Neogenin (Neo1) in Rattus norvegicus

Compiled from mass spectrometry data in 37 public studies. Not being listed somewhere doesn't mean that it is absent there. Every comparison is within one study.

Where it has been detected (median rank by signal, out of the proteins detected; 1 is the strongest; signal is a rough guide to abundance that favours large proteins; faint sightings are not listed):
- cerebrospinal fluid	no. 180 of 730 (2 studies, 160 to 190)
- cortical neurons	no. 470 of 3300 (2 studies, 440 to 500)
- urine	no. 820 of 1900 (1 study)
- lateral septum	no. 1500 of 3800 (1 study)
- medial amygdala	no. 1800 of 4500 (1 study)
- brain	no. 1900 of 3900 (3 studies, 1700 to 2200)
- heart	no. 2500 of 6700 (1 study)
- spinal cord	no. 2500 of 6200 (3 studies, 1500 to 4100)
- frontal cortex	no. 2500 of 5800 (2 studies, 1900 to 3000)
- hippocampus	no. 2700 of 6800 (4 studies, 1900 to 3700)
- nucleus accumbens	no. 2600 of 5900 (2 studies, 2300 to 2800)
- RCS cells	no. 2100 of 3400 (1 study)
- neurointermediate lobe of pituitary	no. 3400 of 7400 (2 studies, 3300 to 3500)
- cerebral cortex	no. 2700 of 3900 (1 study)
- cerebellar white matter	no. 3100 of 4900 (1 study)
- cerebellum molecular layer	no. 3200 of 5100 (1 study)
- bone marrow mesenchymal stromal cells	no. 3900 of 7300 (1 study)
- trigeminal ganglion	no. 3300 of 4800 (1 study)
- heart primordium	no. 4900 of 7200 (1 study)
- INS-1E cells	no. 6100 of 10000 (1 study)

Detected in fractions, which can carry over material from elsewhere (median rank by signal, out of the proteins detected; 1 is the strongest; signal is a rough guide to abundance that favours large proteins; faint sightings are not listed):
- cortical neurons, cell surface	no. 100 of 830 (1 study)
- cultured neurons, membranes	no. 500 of 2300 (1 study)
- hippocampus, synaptoneurosomes	no. 740 of 3800 (1 study)
- L6 myoblasts, membranes	no. 1100 of 6200 (1 study)
- frontal cortex, synaptosomes	no. 1600 of 6700 (1 study)

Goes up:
- Fbxw7 siRNA knockdown vs non-targeting control siRNA — rat primary oligodendrocyte precursor cells differentiated into oligodendrocytes in culture for 72 h after siRNA electroporation — 1.4× (n=5)
- 3D spheroid culture vs 2D monolayer culture — primary cells from DMBA-induced mammary tumours of female Wistar rats, expanded in culture — quantified only in 3D spheroid (n=5)

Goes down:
- 3 days of differentiation vs undifferentiated myoblasts — membrane-enriched fraction of rat L6 myoblast cell line differentiated into myotubes — 1.4× (n=3)
- Tbx18 transduction vs GFP transduction — neonatal rat ventricular myocytes in culture — 1.6× (n=5)

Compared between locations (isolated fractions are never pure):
- nucleus vs total lysate — Rattus norvegicus INS-1E cells — 2.4× higher (n=3)